LOC100283947 (Calnexin), Zea mays

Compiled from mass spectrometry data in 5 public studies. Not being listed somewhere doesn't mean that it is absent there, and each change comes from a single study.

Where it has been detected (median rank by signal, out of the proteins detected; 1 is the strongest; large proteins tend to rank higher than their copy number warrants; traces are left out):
* root [no. 410 of 1600 (4 studies, 150 to 700)]
* leaf [no. 590 of 1500 (1 study)]

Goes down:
* leaves of popcorn maize seedlings of the osmotic-tolerant inbred line 1824-2 | PEG osmotic stress vs control in tolerant line | quantified only in Tolerant control (n=3)

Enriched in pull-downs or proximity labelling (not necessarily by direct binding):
* streptavidin pull-downs from shoot apices of maize plants treated with biotin vs streptavidin pull-downs from shoot apices of maize non-transgenic plants treated with biotin | FEA3-TurboID pull-down vs non-transgenic pull-down | quantified only in FEA3-Turbo (n=3)